Plg Plasminogen in Rattus norvegicus

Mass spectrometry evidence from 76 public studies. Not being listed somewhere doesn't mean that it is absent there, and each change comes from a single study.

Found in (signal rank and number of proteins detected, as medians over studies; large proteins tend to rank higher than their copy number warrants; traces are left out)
• cerebrospinal fluid  no. 24 of 730 (2 studies, 18 to 29)
• blood serum  no. 24 of 660 (2 studies, 19 to 28)
• blood plasma  no. 25 of 230 (3 studies, 23 to 28)
• biotube graft  no. 71 of 1600 (1 study)
• urine  no. 78 of 1900 (1 study)
• skin  no. 54 of 780 (1 study)
• bronchoalveolar lavage fluid  no. 75 of 470 (1 study)
• right atrium  no. 280 of 5700 (1 study)
• left atrium  no. 320 of 5600 (1 study)
• neurointermediate lobe of pituitary  no. 370 of 7400 (2 studies, 350 to 390)
• heart left ventricle  no. 360 of 3300 (5 studies, 220 to 460)
• blood  no. 240 of 1400 (1 study)
• right ventricle  no. 400 of 3200 (2 studies, 350 to 460)
• thymus  no. 450 of 3800 (1 study)
• periodontal ligament  no. 100 of 190 (1 study)
• lung  no. 570 of 5100 (3 studies, 540 to 790)
• left ventricle  no. 600 of 5400 (1 study)
• heart  no. 520 of 3100 (12 studies, middle half 470 to 580)
• cochlea  no. 460 of 2000 (1 study)
• colon  no. 460 of 1800 (1 study)
• ovary  no. 580 of 2400 (1 study)
• liver  no. 700 of 3300 (13 studies, middle half 560 to 870)
• heart ventricle  no. 620 of 2100 (1 study)
• heart primordium  no. 1300 of 7200 (1 study)
• submandibular gland  no. 1000 of 4700 (1 study)
• frontal cortex  no. 1300 of 6700 (1 study)
• trigeminal ganglion  no. 1100 of 4800 (1 study)
• testis  no. 920 of 3000 (4 studies, 620 to 1600)
• skeletal muscle  no. 870 of 2600 (2 studies, 840 to 900)
• primitive heart tube  no. 1500 of 7100 (1 study)
• kidney  no. 1200 of 4000 (6 studies, 1100 to 1800)
• spleen  no. 1000 of 2600 (1 study)
• muscle  no. 790 of 1400 (1 study)
• prostate  no. 1300 of 3900 (1 study)
• cerebellum molecular layer  no. 1600 of 5100 (1 study)
• medial prefrontal cortex  no. 1500 of 4500 (1 study)
• cerebellar white matter  no. 1700 of 4900 (1 study)
• nucleus accumbens  no. 1900 of 5900 (2 studies)
• visual cortex  no. 1200 of 1900 (1 study)
• glomerulus  no. 2200 of 6200 (1 study)
• primary hepatocytes  no. 1400 of 2200 (1 study)
• lateral septum  no. 1800 of 3800 (1 study)
• spinal cord  no. 2200 of 5100 (2 studies, 1600 to 2800)
• brain  no. 2000 of 3200 (3 studies, 1700 to 2200)
• hippocampus  no. 3100 of 6500 (2 studies, 2500 to 3600)
• kidney tubules  no. 3800 of 5900 (1 study)

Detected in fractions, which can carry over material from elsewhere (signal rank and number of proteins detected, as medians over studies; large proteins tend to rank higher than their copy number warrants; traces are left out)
• urine, extracellular vesicles  no. 10 of 410 (1 study)
• blood plasma, depleted of abundant proteins  no. 19 of 270 (3 studies, 3 to 48)
• primary hepatocytes, culture medium  no. 35 of 720 (1 study)
• right ventricle, mitochondria  no. 190 of 2500 (1 study)
• spermatids, manchette  no. 300 of 1700 (1 study)
• liver, microsomes  no. 680 of 5400 (1 study)
• frontal cortex, synaptosomes  no. 1900 of 6700 (1 study)

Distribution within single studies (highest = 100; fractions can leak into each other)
• right atrium 100, left atrium 95, right ventricle 69, left ventricle 46
• heart 100, lung 69, liver 62, testis 51, down to brain 5
• lung 100, skeletal muscle 61, kidney 41, testis 29

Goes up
• Walker 256 tumour-bearing vs healthy control, both sedentary [blood serum of adult rats]: 3.1x (n=5)
• trained Walker 256 tumour-bearing vs healthy sedentary control [blood serum of adult rats]: 3x (n=5)
• bile acid diet (1% w/w, 10 days) vs control diet [colonic epithelial cells isolated from male Wistar Munich rats]: 1.3x (n=5)
• 4 h after 13.5 min ischemia-reperfusion vs early time point, without preconditioning [left ventricular myocardium of adult male Sprague-Dawley rats]: 3.5x (n=8)
• 3 h after oleic acid vs before treatment [lung tissue of rats]: 4.2x (n=3)
• 6 h after oleic acid vs before treatment [lung tissue of rats]: 3.3x (n=3)
• 24 h after oleic acid vs before treatment [lung tissue of rats]: 1.8x (n=3)
• Tbx18 transduction vs GFP transduction [neonatal rat ventricular myocytes in culture]: 1.4x (n=5)
• spinal cord injury vs sham-operated control [T10 spinal cord tissue of adult female rats]: 6.3x (n=3)
• cryoapplication spinal cord injury site vs intact (15 h) [spinal cord of adult Sprague-Dawley rats]: 13x (n=2)

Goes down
• 15 days vs day of myocardial infarction, untreated [heart tissue of rats]: 2.5x (n=3)
• ischemic preconditioning vs no preconditioning, 4 h after reperfusion from 13.5 min ischemia [left ventricular myocardium of adult male Sprague-Dawley rats]: 2.3x (n=8)

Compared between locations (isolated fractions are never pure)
• outer fraction vs inner fraction [decellularized extracellular matrix from adult Sprague-Dawley rat adrenal cortex]: 1.7x higher (n=6)
• kidney vs lung [Rattus norvegicus]: 2.4x lower (n=8, technical repeats)
• kidney vs liver [Rattus norvegicus]: 1.6x lower (n=3)
• tubules vs glomeruli, after ex vivo perifusion [Rattus norvegicus]: 4.6x lower (n=3)
• left atrium vs left ventricle [heart tissue of rats]: 2.1x higher (n=3)
• liver vs brain [Rattus norvegicus]: 12x higher (n=8, technical repeats)
• lung vs kidney [Rattus norvegicus]: 2.3x higher (n=4)
• skeletal muscle vs liver, both fresh frozen [Rattus norvegicus]: 1.9x lower (n=4)
• skeletal muscle vs heart [Rattus norvegicus]: 2.4x lower (n=8, technical repeats)
• leg muscle vs kidney [Rattus norvegicus]: 1.6x higher (n=4)